Title: Metabolite changes in Microchloropsis gaditana after 24 h at high versus very low CO2

Microchloropsis gaditana is a marine microalga studied for lipid and biofuel production. Cultures in F/2 medium were bubbled for 24 hours with either 3% CO2 or very low CO2 (300 ppm), and cellular metabolites were measured by GC-MS/MS after MSTFA derivatization. High CO2 suppresses the oxygenation reaction of Rubisco, and with it the photorespiratory pathway that starts from 2-phosphoglycolate and passes through glycolate.

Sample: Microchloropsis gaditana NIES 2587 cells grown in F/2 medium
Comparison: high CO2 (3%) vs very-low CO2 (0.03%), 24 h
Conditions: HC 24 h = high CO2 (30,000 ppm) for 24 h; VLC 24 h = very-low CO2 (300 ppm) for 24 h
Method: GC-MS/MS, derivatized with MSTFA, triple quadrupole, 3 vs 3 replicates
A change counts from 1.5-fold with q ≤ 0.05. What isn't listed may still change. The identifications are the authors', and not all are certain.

Of 36 compounds tested, 5 were higher and 1 lower in “HC 24 h” than in “VLC 24 h”.

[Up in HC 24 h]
Trehalose [14-fold, 3/3 agree]
Galactose [7.6-fold, 3/3 agree]
Valine [5.4-fold, 3/3 agree]
2-Oxoglutaric acid [5.4-fold, 3/3 agree]
EPA [5-fold, 3/3 agree]

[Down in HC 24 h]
Glycolic acid [5.6-fold, 3/3 agree]

Glycolic acid, the photorespiratory by-product, is lower under high CO2, consistent with reduced Rubisco oxygenation. Trehalose, galactose, 2-oxoglutaric acid and the omega-3 fatty acid EPA are higher, in line with more carbon flowing into sugars, the TCA cycle and fatty acids. The high-CO2 samples at 12 h did not share this pattern, so the changes may not build steadily over time.